Gp1bb, Platelet glycoprotein Ib beta chain, Rattus norvegicus [Q9JJM7]

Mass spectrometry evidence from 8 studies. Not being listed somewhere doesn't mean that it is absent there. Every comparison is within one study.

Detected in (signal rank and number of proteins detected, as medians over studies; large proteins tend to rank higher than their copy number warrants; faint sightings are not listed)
blood; #53 of 1400 (1 study)
left atrium; #3000 of 5600 (1 study)
lung; #3800 of 7600 (2 studies, 2000 to 5600)
right atrium; #3400 of 5700 (1 study)
right ventricle; #3500 of 5300 (1 study)
left ventricle; #3600 of 5400 (1 study)

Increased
4 h after 13.5 min ischemia-reperfusion vs early time point, without preconditioning — left ventricular myocardium of adult male Sprague-Dawley rats — 4.7-fold (n=8)
3 h after oleic acid vs before treatment — lung tissue of rats — 2.8-fold (n=3)
spinal cord injury vs sham-operated control — T10 spinal cord tissue of adult female rats — quantified only in injury (n=3)
cryoapplication spinal cord injury site vs intact (15 h) — spinal cord of adult Sprague-Dawley rats — 7.6-fold (n=2)

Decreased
bronchopulmonary dysplasia model with vehicle vs sham — lungs of neonatal rats — quantified only in Sham (n=6)

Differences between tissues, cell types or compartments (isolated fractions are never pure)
lung vs kidney — Rattus norvegicus — quantified only in lung (n=4)